## Daphnia magna APZ42_024906 Maltase A6 [A0A164TPL6]

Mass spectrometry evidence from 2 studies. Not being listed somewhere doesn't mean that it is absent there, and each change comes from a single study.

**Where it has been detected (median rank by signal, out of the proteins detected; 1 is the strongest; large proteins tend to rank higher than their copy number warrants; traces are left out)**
whole organism: rank 710 of 2300 (1 study)
whole body: rank 1400 of 4400 (1 study)
gut: rank 1700 of 5000 (1 study)